## Gallus gallus ACTA1 – Actin, alpha skeletal muscle

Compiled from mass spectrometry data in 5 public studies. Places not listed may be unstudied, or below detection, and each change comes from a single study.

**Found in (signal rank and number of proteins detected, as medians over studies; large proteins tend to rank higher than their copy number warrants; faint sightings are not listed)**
  breast muscle  #2 of 840 (2 studies, 2 to 3)
  chondrogenic micromass culture  #7 of 5900 (1 study)

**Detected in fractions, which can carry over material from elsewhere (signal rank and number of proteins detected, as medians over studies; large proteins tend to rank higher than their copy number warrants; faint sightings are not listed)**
  pectoralis major muscle, sarcoplasmic reticulum  #13 of 1700 (1 study)

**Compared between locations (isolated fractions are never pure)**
  Gallus gallus embryo cells | migrasomes (trypsin) vs cell body | 3.2-fold higher (n=2)